**Glycine max LOC100805334 – Uncharacterized protein**

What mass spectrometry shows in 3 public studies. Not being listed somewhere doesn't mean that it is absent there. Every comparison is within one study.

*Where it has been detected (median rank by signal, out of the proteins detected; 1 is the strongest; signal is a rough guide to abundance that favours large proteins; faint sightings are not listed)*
- leaf	#1100 of 7200 (1 study)
- root	#3100 of 5500 (1 study)

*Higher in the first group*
- Tetranychus urticae infestation (21 days) vs not infested, in leaves of soybean plants (Glycine max): 4.7x (n=3)